Title: Protein content of cultured adult human dermal fibroblasts [1-418 of 2929]

These are commercial adult human dermal fibroblasts grown in standard serum-containing medium. They served as the healthy comparison in a study of methylmalonic acidemia, an inherited defect of the mitochondrial enzyme methylmalonyl-CoA mutase. The proteome was measured by label-free shotgun mass spectrometry of whole-cell lysates.

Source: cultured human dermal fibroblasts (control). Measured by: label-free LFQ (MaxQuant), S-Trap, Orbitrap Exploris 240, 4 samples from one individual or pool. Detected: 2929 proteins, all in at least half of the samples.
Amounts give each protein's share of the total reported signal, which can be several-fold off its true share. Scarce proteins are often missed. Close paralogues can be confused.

1. ACTG1, Actin, cytoplasmic 2; 7.1%
2. VIM, Vimentin; 3.4%
3. IGFBP3, Insulin-like growth factor-binding protein 3; 1.7%
4. ANXA2/ANXA2P2, Annexin A2; 1.3%
5. EEF1A1/EEF1A1P5, Elongation factor 1-alpha 1; 1.3%
6. GAPDH, Glyceraldehyde-3-phosphate dehydrogenase; 1.3%
7. LGALS1, Galectin-1; 1.3%
8. PPIB, Peptidyl-prolyl cis-trans isomerase B; 1.1%
9. SERPINH1, Serpin H1; 0.88%
10. P4HB, Protein disulfide-isomerase; 0.83%
11. CD63, CD63 antigen; 0.83%
12. AHNAK, Neuroblast differentiation-associated protein AHNAK; 0.7%
13. HSP90B1, Endoplasmin; 0.68%
14. HSPA5, Endoplasmic reticulum chaperone BiP; 0.67%
15. CALR, Calreticulin; 0.66%
16. CTSB, Cathepsin B; 0.58%
17. TUBA1B, Tubulin alpha-1B chain; 0.57%
18. ANPEP, Aminopeptidase N; 0.56%
19. CD44, CD44 antigen; 0.5%
20. PDIA3, Protein disulfide-isomerase A3; 0.49%
21. CALU, Calumenin; 0.47%
22. RPS27A/UBA52/UBB/…, Ubiquitin-ribosomal protein eS31 fusion protein; 0.45%
23. S100A10, Protein S100-A10; 0.45%
24. CYB5R3, NADH-cytochrome b5 reductase 3; 0.44%
25. LDHA, L-lactate dehydrogenase A chain; 0.42%
26. TUBB4B, Tubulin beta-4B chain; 0.42%
27. RAB1A, Ras-related protein Rab-1A; 0.41%
28. CAV1, Caveolin-1; 0.4%
29. CKAP4, Cytoskeleton-associated protein 4; 0.36%
30. VDAC1, Non-selective voltage-gated ion channel VDAC1; 0.36%
31. RTN4, Reticulon-4; 0.35%
32. THY1, Thy-1 membrane glycoprotein; 0.34%
33. TXNDC5, Thioredoxin domain-containing protein 5; 0.34%
34. PKM, Pyruvate kinase PKM; 0.33%
35. TPM4, Tropomyosin alpha-4 chain; 0.33%
36. HSPA8, Heat shock cognate 71 kDa protein; 0.33%
37. PI16, Peptidase inhibitor 16; 0.33%
38. LAMP1, Lysosome-associated membrane glycoprotein 1; 0.33%
39. SLC25A6, ADP/ATP translocase 3; 0.32%
40. PDIA6, Protein disulfide-isomerase A6; 0.31%
41. TUBB, Tubulin beta chain; 0.31%
42. FKBP10, Peptidyl-prolyl cis-trans isomerase FKBP10; 0.3%
43. LAMP2, Lysosome-associated membrane glycoprotein 2; 0.29%
44. LMNA, Prelamin-A/C; 0.29%
45. ENO1, Alpha-enolase; 0.29%
46. ATP5F1B, ATP synthase F(1) complex subunit beta, mitochondrial; 0.28%
47. RAB6A, Ras-related protein Rab-6A; 0.28%
48. GANAB, Neutral alpha-glucosidase AB; 0.27%
49. HSP90AB1, Heat shock protein HSP 90-beta; 0.27%
50. PREP, Prolyl endopeptidase; 0.25%
51. CANX, Calnexin; 0.25%
52. RCN3, Reticulocalbin-3; 0.25%
53. PFN1, Profilin-1; 0.25%
54. NPM1, Nucleophosmin; 0.25%
55. ANXA5, Annexin A5; 0.24%
56. ACTN1, Alpha-actinin-1; 0.24%
57. ALDOA, Fructose-bisphosphate aldolase A; 0.24%
58. TMED10, Transmembrane emp24 domain-containing protein 10; 0.24%
59. ITGB1, Integrin beta-1; 0.24%
60. GLE1, mRNA export factor GLE1; 0.24%, seen in 3 of 4
61. MDH2, Malate dehydrogenase, mitochondrial; 0.24%
62. MYDGF, Myeloid-derived growth factor; 0.23%
63. LRRC59, Leucine-rich repeat-containing protein 59; 0.23%
64. CFL1, Cofilin-1; 0.23%
65. VDAC2, Non-selective voltage-gated ion channel VDAC2; 0.23%
66. CAVIN1, Caveolae-associated protein 1; 0.23%
67. YWHAE, 14-3-3 protein epsilon; 0.22%
68. CTSD, Cathepsin D; 0.22%
69. ANXA6, Annexin A6; 0.22%
70. COL1A1, Collagen alpha-1(I) chain; 0.22%
71. HSPB1, Heat shock protein beta-1; 0.21%
72. PRDX1, Peroxiredoxin-1; 0.21%
73. RAB7A, Ras-related protein Rab-7a; 0.21%
74. FLNA, Filamin-A; 0.21%
75. ATP5F1A, ATP synthase F(1) complex subunit alpha, mitochondrial; 0.2%
76. RAP1B/RAP1BL, Ras-related protein Rap-1b; 0.2%
77. KRT1, Keratin, type II cytoskeletal 1; 0.19%
78. NT5E, 5'-nucleotidase; 0.19%
79. SCARB2, Lysosome membrane protein 2; 0.19%
80. FKBP9, Peptidyl-prolyl cis-trans isomerase FKBP9; 0.18%
81. PPIA, Peptidyl-prolyl cis-trans isomerase A; 0.18%
82. MSN, Moesin; 0.17%
83. NME2, Nucleoside diphosphate kinase B; 0.17%
84. HSPE1, 10 kDa heat shock protein, mitochondrial; 0.17%
85. RAB5C, Ras-related protein Rab-5C; 0.16%
86. CD151, CD151 antigen; 0.16%
87. SLC25A3, Solute carrier family 25 member 3; 0.16%
88. ARF1/ARF3, ADP-ribosylation factor 1; 0.16%
89. SERPINE2, Glia-derived nexin; 0.16%
90. HSPD1, 60 kDa heat shock protein, mitochondrial; 0.16%
91. RCN1, Reticulocalbin-1; 0.15%
92. RPL4, Large ribosomal subunit protein uL4; 0.15%
93. SSR1, Translocon-associated protein subunit alpha; 0.15%
94. PRKCSH, Glucosidase 2 subunit beta; 0.15%
95. HNRNPA2B1, Heterogeneous nuclear ribonucleoproteins A2/B1; 0.15%
96. PLEC, Plectin; 0.15%
97. PCYOX1, Prenylcysteine oxidase 1; 0.15%
98. TPM3, Tropomyosin alpha-3 chain; 0.15%
99. RPN2, Dolichyl-diphosphooligosaccharide--protein glycosyltransferase subunit 2; 0.15%
100. GNAS, Guanine nucleotide-binding protein G(s) subunit alpha isoforms XLas; 0.15%
101. ATL3, Atlastin-3; 0.15%
102. PRDX4, Peroxiredoxin-4; 0.15%
103. MYOF, Myoferlin; 0.14%
104. P4HA2, Prolyl 4-hydroxylase subunit alpha-2; 0.14%
105. MYADM, Myeloid-associated differentiation marker; 0.14%
106. MGST1, Microsomal glutathione S-transferase 1; 0.14%
107. RTN3, Reticulon-3; 0.14%
108. DDOST, Dolichyl-diphosphooligosaccharide--protein glycosyltransferase 48 kDa subunit; 0.14%
109. RPN1, Dolichyl-diphosphooligosaccharide--protein glycosyltransferase subunit 1; 0.14%
110. ACTN4, Alpha-actinin-4; 0.13%
111. BCAP31, B-cell receptor-associated protein 31; 0.13%
112. SPTBN1, Spectrin beta chain, non-erythrocytic 1; 0.13%
113. RPL18, Large ribosomal subunit protein eL18; 0.13%
114. HSP90AA1, Heat shock protein HSP 90-alpha; 0.13%
115. GNB1, Guanine nucleotide-binding protein G(I)/G(S)/G(T) subunit beta-1; 0.13%
116. KRT10, Keratin, type I cytoskeletal 10; 0.13%
117. VAT1, Synaptic vesicle membrane protein VAT-1 homolog; 0.13%
118. SURF4, Surfeit locus protein 4; 0.12%
119. SSR4, Translocon-associated protein subunit delta; 0.12%
120. HNRNPK, Heterogeneous nuclear ribonucleoprotein K; 0.12%
121. KPNB1, Importin subunit beta-1; 0.12%
122. LMAN1, Protein ERGIC-53; 0.12%
123. RRBP1, Ribosome-binding protein 1; 0.12%
124. CLTC, Clathrin heavy chain 1; 0.12%
125. THBS1, Thrombospondin-1; 0.12%
126. ERP29, Endoplasmic reticulum resident protein 29; 0.12%
127. PTGIS, Prostacyclin synthase; 0.12%
128. PDIA4, Protein disulfide-isomerase A4; 0.12%
129. CD81, CD81 antigen; 0.12%
130. CALD1, Caldesmon; 0.11%
131. HNRNPA1/HNRNPA1L2/HNRNPA1L3, Heterogeneous nuclear ribonucleoprotein A1; 0.11%
132. H1-2, Histone H1.2; 0.11%
133. EHD1, EH domain-containing protein 1; 0.11%
134. COL1A2, Collagen alpha-2(I) chain; 0.1%
135. RAB11B, Ras-related protein Rab-11B; 0.1%
136. TMEM43, Transmembrane protein 43; 0.1%
137. TMED9, Transmembrane emp24 domain-containing protein 9; 0.1%
138. SCP2, Sterol carrier protein 2; 0.1%
139. COL12A1, Collagen alpha-1(XII) chain; 0.1%
140. COL6A1, Collagen alpha-1(VI) chain; 0.1%
141. TMED7, Transmembrane emp24 domain-containing protein 7; 0.1%
142. FLNC, Filamin-C; 0.1%
143. PGK1, Phosphoglycerate kinase 1; 0.1%
144. EEF2, Elongation factor 2; 0.099%
145. SEC61A1/SEC61A2, Protein transport protein Sec61 subunit alpha isoform 1; 0.098%
146. EEF1G, Elongation factor 1-gamma; 0.098%
147. YWHAZ, 14-3-3 protein zeta/delta; 0.098%
148. H2BC12L/H2BC5/H2BC4/…, Histone H2B type F-S; 0.097%
149. RPL6, Large ribosomal subunit protein eL6; 0.097%
150. SEC22B, Vesicle-trafficking protein SEC22b; 0.097%
151. EIF4A1, Eukaryotic initiation factor 4A-I; 0.096%
152. ANXA1, Annexin A1; 0.096%
153. RPLP0/RPLP0P6, Large ribosomal subunit protein uL10; 0.096%
154. IKBIP, Inhibitor of nuclear factor kappa-B kinase-interacting protein; 0.096%
155. RPL13A, Large ribosomal subunit protein uL13; 0.095%
156. TXN, Thioredoxin; 0.095%
157. CAP1, Adenylyl cyclase-associated protein 1; 0.095%
158. ARF4, ADP-ribosylation factor 4; 0.095%
159. COL8A1, Collagen alpha-1(VIII) chain; 0.094%
160. RPS16, Small ribosomal subunit protein uS9; 0.094%
161. MT-CO2, Cytochrome c oxidase subunit 2; 0.093%
162. RHOA, Transforming protein RhoA; 0.093%
163. RPS3, Small ribosomal subunit protein uS3; 0.093%
164. PHB2, Prohibitin-2; 0.093%
165. PRDX3, Thioredoxin-dependent peroxide reductase, mitochondrial; 0.093%
166. TPI1, Triosephosphate isomerase; 0.092%
167. RAB10, Ras-related protein Rab-10; 0.092%
168. TKT, Transketolase; 0.092%
169. CTHRC1, Collagen triple helix repeat-containing protein 1; 0.092%
170. RPL7, Large ribosomal subunit protein uL30; 0.091%
171. RPL18A, Large ribosomal subunit protein eL20; 0.091%
172. RPL7A, Large ribosomal subunit protein eL8; 0.091%
173. CORO1C, Coronin-1C; 0.091%
174. TMED2, Transmembrane emp24 domain-containing protein 2; 0.089%
175. RPS12, Small ribosomal subunit protein eS12; 0.089%
176. PGAM1, Phosphoglycerate mutase 1; 0.088%
177. RPL27, Large ribosomal subunit protein eL27; 0.088%
178. RPS20, Small ribosomal subunit protein uS10; 0.087%
179. GPNMB, Transmembrane glycoprotein NMB; 0.087%, seen in 3 of 4
180. HSPA9, Stress-70 protein, mitochondrial; 0.086%
181. GNAI2, Guanine nucleotide-binding protein G(i) subunit alpha-2; 0.086%
182. H1-5, Histone H1.5; 0.086%
183. RPL8, Large ribosomal subunit protein uL2; 0.086%
184. STT3A, Dolichyl-diphosphooligosaccharide--protein glycosyltransferase subunit STT3A; 0.084%
185. RPL21, Large ribosomal subunit protein eL21; 0.084%
186. AHNAK2, Protein AHNAK2; 0.083%
187. WDR1, WD repeat-containing protein 1; 0.083%
188. TPM1, Tropomyosin alpha-1 chain; 0.083%
189. CTSA, Lysosomal protective protein; 0.081%
190. EIF5A/EIF5AL1, Eukaryotic translation initiation factor 5A-1; 0.081%
191. RTN1, Reticulon-1; 0.081%
192. HADHA, Trifunctional enzyme subunit alpha, mitochondrial; 0.081%
193. SH2D4A, SH2 domain-containing protein 4A; 0.08%
194. VCP, Transitional endoplasmic reticulum ATPase; 0.08%
195. FAP, Prolyl endopeptidase FAP; 0.08%
196. RPL5, Large ribosomal subunit protein uL18; 0.079%
197. HYOU1, Hypoxia up-regulated protein 1; 0.079%
198. APMAP, Adipocyte plasma membrane-associated protein; 0.079%
199. TMEM109, Voltage-gated monoatomic cation channel TMEM109; 0.079%
200. RAC1, Ras-related C3 botulinum toxin substrate 1; 0.078%
201. HM13, Signal peptide peptidase; 0.078%
202. TPP1, Tripeptidyl-peptidase 1; 0.078%
203. ATP2A2, Sarcoplasmic/endoplasmic reticulum calcium ATPase 2; 0.077%
204. RPL27A, Large ribosomal subunit protein uL15; 0.077%
205. RPS13, Small ribosomal subunit protein uS15; 0.077%
206. LDHB, L-lactate dehydrogenase B chain; 0.074%
207. ASPH, Aspartyl/asparaginyl beta-hydroxylase; 0.074%
208. TPT1, Translationally-controlled tumor protein; 0.074%
209. SSR3, Translocon-associated protein subunit gamma; 0.073%
210. RPSA, Small ribosomal subunit protein uS2; 0.073%
211. STOM, Stomatin; 0.073%
212. SFPQ, Splicing factor, proline- and glutamine-rich; 0.072%
213. C1QBP, Complement component 1 Q subcomponent-binding protein, mitochondrial; 0.072%
214. RPL11, Large ribosomal subunit protein uL5; 0.072%
215. SPTAN1, Spectrin alpha chain, non-erythrocytic 1; 0.072%
216. GBA1, Lysosomal acid glucosylceramidase; 0.071%
217. RPL29, Large ribosomal subunit protein eL29; 0.071%
218. P4HA1, Prolyl 4-hydroxylase subunit alpha-1; 0.071%
219. RAB2A, Ras-related protein Rab-2A; 0.071%
220. HEXB, Beta-hexosaminidase subunit beta; 0.071%
221. EHD2, EH domain-containing protein 2; 0.071%
222. RPL19, Large ribosomal subunit protein eL19; 0.071%
223. ARL8B, ADP-ribosylation factor-like protein 8B; 0.07%
224. CTSZ, Cathepsin Z; 0.07%
225. RPL13, Large ribosomal subunit protein eL13; 0.07%
226. FKBP2, Peptidyl-prolyl cis-trans isomerase FKBP2; 0.07%
227. RPL3, Large ribosomal subunit protein uL3; 0.07%
228. SEPTIN7, Septin-7; 0.07%
229. CYP1B1, Cytochrome P450 1B1; 0.07%
230. RPL17, Large ribosomal subunit protein uL22; 0.07%
231. FN1, Fibronectin; 0.07%
232. ATP1A1, Sodium/potassium-transporting ATPase subunit alpha-1; 0.07%
233. RPL12, Large ribosomal subunit protein uL11; 0.069%
234. TAGLN, Transgelin; 0.069%
235. HADHB, Trifunctional enzyme subunit beta, mitochondrial; 0.069%
236. ARL6IP5, PRA1 family protein 3; 0.069%
237. RPS9, Small ribosomal subunit protein uS4; 0.069%
238. NCL, Nucleolin; 0.068%
239. GSTP1, Glutathione S-transferase P; 0.068%
240. PSMA6, Proteasome subunit alpha type-6; 0.068%
241. PPIC, Peptidyl-prolyl cis-trans isomerase C; 0.068%
242. NAP1L1, Nucleosome assembly protein 1-like 1; 0.067%
243. SEC61B, Protein transport protein Sec61 subunit beta; 0.067%
244. DDX39B, Spliceosome RNA helicase DDX39B; 0.067%
245. UGDH, UDP-glucose 6-dehydrogenase; 0.067%
246. RPS4X, Small ribosomal subunit protein eS4, X isoform; 0.067%
247. LRP1, Prolow-density lipoprotein receptor-related protein 1; 0.067%
248. RPL31, Large ribosomal subunit protein eL31; 0.067%
249. RAN, GTP-binding nuclear protein Ran; 0.067%
250. RPL14, Large ribosomal subunit protein eL14; 0.066%
251. DPP4, Dipeptidyl peptidase 4; 0.066%
252. SPARC, SPARC; 0.066%
253. RPS15A, Small ribosomal subunit protein uS8; 0.065%
254. LMAN2, Vesicular integral-membrane protein VIP36; 0.065%
255. TLN1, Talin-1; 0.065%
256. HSD17B12, Very-long-chain 3-oxoacyl-CoA reductase; 0.065%
257. RPS3A, Small ribosomal subunit protein eS1; 0.065%
258. EEF1B2, Elongation factor 1-beta; 0.065%
259. RALB, Ras-related protein Ral-B; 0.064%
260. ATP6V0C, V-type proton ATPase 16 kDa proteolipid subunit c; 0.064%
261. ASAH1, Acid ceramidase; 0.063%
262. SEC11A, Signal peptidase complex catalytic subunit SEC11A; 0.063%
263. DPYSL2, Dihydropyrimidinase-related protein 2; 0.063%
264. GNS, N-acetylglucosamine-6-sulfatase; 0.063%
265. MGST3, Glutathione S-transferase 3, mitochondrial; 0.063%
266. SLC25A5, ADP/ATP translocase 2; 0.062%
267. KRT9, Keratin, type I cytoskeletal 9; 0.062%
268. RAB14, Ras-related protein Rab-14; 0.062%
269. ATP6V1B2, V-type proton ATPase subunit B, brain isoform; 0.062%
270. FBLN2, Fibulin-2; 0.062%
271. RRAS, Ras-related protein R-Ras; 0.062%
272. NUP62, Nuclear pore glycoprotein p62; 0.061%
273. RPL10A, Large ribosomal subunit protein uL1; 0.061%
274. SEPTIN2, Septin-2; 0.061%
275. CAPZA1, F-actin-capping protein subunit alpha-1; 0.061%
276. GPX8, Probable glutathione peroxidase 8; 0.061%
277. RPL34, Large ribosomal subunit protein eL34; 0.061%
278. TUBB6, Tubulin beta-6 chain; 0.061%
279. RPL24, Large ribosomal subunit protein eL24; 0.06%
280. ERP44, Endoplasmic reticulum resident protein 44; 0.06%
281. PGRMC2, Membrane-associated progesterone receptor component 2; 0.06%
282. KRT2, Keratin, type II cytoskeletal 2 epidermal; 0.06%
283. H2AC14/H2AC12/H2AJ/…, Histone H2A type 1-J; 0.06%
284. ERGIC1, Endoplasmic reticulum-Golgi intermediate compartment protein 1; 0.06%
285. RPS17, Small ribosomal subunit protein eS17; 0.06%
286. CRYAB, Alpha-crystallin B chain; 0.059%
287. MFGE8, Lactadherin; 0.059%
288. GLUD1/GLUD2, Glutamate dehydrogenase 1, mitochondrial; 0.059%
289. RPL22, Large ribosomal subunit protein eL22; 0.058%
290. P3H1, Prolyl 3-hydroxylase 1; 0.058%
291. ERLIN2, Erlin-2; 0.058%
292. TUFM, Elongation factor Tu, mitochondrial; 0.058%
293. RPL10/RPL10L, Large ribosomal subunit protein uL16; 0.058%
294. NONO, Non-POU domain-containing octamer-binding protein; 0.058%
295. HNRNPA0, Heterogeneous nuclear ribonucleoprotein A0; 0.058%
296. ARSB, Arylsulfatase B; 0.057%
297. TMEM14C, Transmembrane protein 14C; 0.057%
298. BSG, Basigin; 0.057%
299. CERCAM, Inactive glycosyltransferase 25 family member 3; 0.057%
300. SPCS2, Signal peptidase complex subunit 2; 0.057%
301. RPL15, Large ribosomal subunit protein eL15; 0.056%
302. VCL, Vinculin; 0.056%
303. RPS8, Small ribosomal subunit protein eS8; 0.056%
304. SEPTIN11, Septin-11; 0.056%
305. GLS, Glutaminase kidney isoform, mitochondrial; 0.056%
306. ALCAM, CD166 antigen; 0.056%
307. PDGFRB, Platelet-derived growth factor receptor beta; 0.056%
308. ARPC2, Actin-related protein 2/3 complex subunit 2; 0.056%
309. RAB1B/RAB1C, Ras-related protein Rab-1B; 0.056%
310. REEP5, Receptor expression-enhancing protein 5; 0.056%
311. SET/SETSIP, Protein SET; 0.056%
312. ACTR3, Actin-related protein 3; 0.056%
313. CTSL, Procathepsin L; 0.055%
314. FKBP11, Peptidyl-prolyl cis-trans isomerase FKBP11; 0.055%
315. CLIC4, Chloride intracellular channel protein 4; 0.055%
316. HNRNPH1, Heterogeneous nuclear ribonucleoprotein H; 0.055%
317. HNRNPD, Heterogeneous nuclear ribonucleoprotein D0; 0.055%
318. PROCR, Endothelial protein C receptor; 0.055%
319. CYCS, Cytochrome c; 0.055%
320. CALM3/CALM2/CALM1, Calmodulin-3; 0.055%
321. ESYT1, Extended synaptotagmin-1; 0.055%
322. VAPB, Vesicle-associated membrane protein-associated protein B/C; 0.055%
323. CAPNS1, Calpain small subunit 1; 0.055%
324. RPL35A, Large ribosomal subunit protein eL33; 0.054%
325. ARPC4, Actin-related protein 2/3 complex subunit 4; 0.054%
326. RPS2, Small ribosomal subunit protein uS5; 0.054%
327. RPL28, Large ribosomal subunit protein eL28; 0.054%
328. ESYT2, Extended synaptotagmin-2; 0.053%
329. ACTR2, Actin-related protein 2; 0.053%
330. LGALS3, Galectin-3; 0.053%
331. TRAM1, Translocating chain-associated membrane protein 1; 0.053%
332. RPS15, Small ribosomal subunit protein uS19; 0.052%
333. RPL26, Large ribosomal subunit protein uL24; 0.052%
334. SSBP1, Single-stranded DNA-binding protein, mitochondrial; 0.052%
335. SNRPD3, Small nuclear ribonucleoprotein Sm D3; 0.052%
336. VDAC3, Non-selective voltage-gated ion channel VDAC3; 0.051%
337. PSMA1, Proteasome subunit alpha type-1; 0.051%
338. RPS28, Small ribosomal subunit protein eS28; 0.051%
339. CS, Citrate synthase, mitochondrial; 0.051%
340. COL6A2, Collagen alpha-2(VI) chain; 0.051%
341. TALDO1, Transaldolase; 0.051%
342. RALA, Ras-related protein Ral-A; 0.051%
343. RPL23, Large ribosomal subunit protein uL14; 0.051%
344. ACADVL, Very long-chain specific acyl-CoA dehydrogenase, mitochondrial; 0.051%
345. HMGB1/HMGB1P1, High mobility group protein B1; 0.051%
346. CD248, Endosialin; 0.05%
347. DLST, Dihydrolipoyllysine-residue succinyltransferase component of 2-oxoglutarate dehydrogenase complex, mitochondrial; 0.05%
348. GOT2, Aspartate aminotransferase, mitochondrial; 0.049%
349. COX4I1, Cytochrome c oxidase subunit 4 isoform 1, mitochondrial; 0.049%
350. PGRMC1, Membrane-associated progesterone receptor component 1; 0.049%
351. RPL35, Large ribosomal subunit protein uL29; 0.049%
352. FAM3C, Protein FAM3C; 0.049%
353. NCEH1, Neutral cholesterol ester hydrolase 1; 0.049%
354. SEC13, Protein SEC13 homolog; 0.049%
355. RPS25, Small ribosomal subunit protein eS25; 0.049%
356. RPS14, Small ribosomal subunit protein uS11; 0.049%
357. HLA-A, HLA class I histocompatibility antigen, A alpha chain; 0.049%
358. HSD17B4, Peroxisomal multifunctional enzyme type 2; 0.048%
359. PLOD1, Procollagen-lysine,2-oxoglutarate 5-dioxygenase 1; 0.048%
360. UBA1, Ubiquitin-like modifier-activating enzyme 1; 0.048%
361. GSTO1, Glutathione S-transferase omega-1; 0.048%
362. RPS11, Small ribosomal subunit protein uS17; 0.048%
363. FSCN1, Fascin; 0.048%
364. CLIC1, Chloride intracellular channel protein 1; 0.048%
365. PHB1, Prohibitin 1; 0.047%
366. HSPA1B/HSPA1A, Heat shock 70 kDa protein 1B; 0.047%
367. CYB5B, Cytochrome b5 type B; 0.047%
368. RPS5, Small ribosomal subunit protein uS7; 0.047%
369. HNRNPU, Heterogeneous nuclear ribonucleoprotein U; 0.047%
370. RPS24, Small ribosomal subunit protein eS24; 0.047%
371. MOXD1, DBH-like monooxygenase protein 1; 0.047%
372. RPS6, Small ribosomal subunit protein eS6; 0.047%
373. PLS3, Plastin-3; 0.047%
374. CYBRD1, Plasma membrane ascorbate-dependent reductase CYBRD1; 0.047%
375. HK1, Hexokinase-1; 0.047%
376. RPL9, Large ribosomal subunit protein uL6; 0.047%
377. CCT2, T-complex protein 1 subunit beta; 0.047%
378. UQCRC1, Cytochrome b-c1 complex subunit 1, mitochondrial; 0.047%
379. MYO5C, Unconventional myosin-Vc; 0.047%, seen in 2 of 4
380. CRTAP, Cartilage-associated protein; 0.047%
381. UGGT1, UDP-glucose:glycoprotein glucosyltransferase 1; 0.047%
382. EPHX1, Epoxide hydrolase 1; 0.046%
383. PPP1CA, Serine/threonine-protein phosphatase PP1-alpha catalytic subunit; 0.046%
384. ERO1A, ERO1-like protein alpha; 0.046%
385. COMT, Catechol O-methyltransferase; 0.046%
386. HDLBP, Vigilin; 0.046%
387. RPS18, Small ribosomal subunit protein uS13; 0.045%
388. EEF1D, Elongation factor 1-delta; 0.045%
389. GLG1, Golgi apparatus protein 1; 0.045%
390. RPS7, Small ribosomal subunit protein eS7; 0.045%
391. TAGLN2, Transgelin-2; 0.045%
392. SND1, Staphylococcal nuclease domain-containing protein 1; 0.045%
393. GDI2, Rab GDP dissociation inhibitor beta; 0.045%
394. OSBP, Oxysterol-binding protein 1; 0.045%
395. ATP5F1C, ATP synthase F(1) complex subunit gamma, mitochondrial; 0.045%
396. UQCRC2, Cytochrome b-c1 complex subunit 2, mitochondrial; 0.044%
397. RPL32, Large ribosomal subunit protein eL32; 0.044%
398. B2M, Beta-2-microglobulin; 0.044%
399. RNH1, Ribonuclease inhibitor; 0.044%
400. RPS26/RPS26P11, Small ribosomal subunit protein eS26; 0.044%
401. RPL23A, Large ribosomal subunit protein uL23; 0.044%
402. PRDX6, Peroxiredoxin-6; 0.044%
403. VAMP3/VAMP2, Vesicle-associated membrane protein 3; 0.044%
404. SPCS3, Signal peptidase complex subunit 3; 0.044%
405. AP2A1, AP-2 complex subunit alpha-1; 0.044%
406. LRPAP1, Alpha-2-macroglobulin receptor-associated protein; 0.044%
407. PLIN3, Perilipin-3; 0.044%
408. ANXA4, Annexin A4; 0.044%
409. IQGAP1, Ras GTPase-activating-like protein IQGAP1; 0.044%
410. MME, Neprilysin; 0.043%
411. NUCB2, Nucleobindin-2; 0.043%
412. CAVIN3, Caveolae-associated protein 3; 0.043%
413. ATP5PO, ATP synthase peripheral stalk subunit OSCP, mitochondrial; 0.043%
414. RACK1, Small ribosomal subunit protein RACK1; 0.043%
415. TIMP1, Metalloproteinase inhibitor 1; 0.043%
416. KDELR1, ER lumen protein-retaining receptor 1; 0.043%
417. HNRNPM, Heterogeneous nuclear ribonucleoprotein M; 0.043%
418. ATP2B4, Plasma membrane calcium-transporting ATPase 4; 0.043%

Cytoplasmic actin, alpha-type actin and vimentin lead the list, alongside the collagen-folding machinery of the endoplasmic reticulum (SERPINH1/HSP47, P4HB, PPIB, FKBP10, calreticulin, BiP), which fits cells that make large amounts of collagen. The surface markers CD44 and aminopeptidase N (CD13) are also high, with THY1 further down. Lysosomal proteins including CD63, LAMP1, LAMP2 and cathepsin B are among the more abundant, which matters for a study focused on lysosomal function. Values are shares of total protein, not absolute amounts, and the replicates are repeats of a single control cell line from one individual.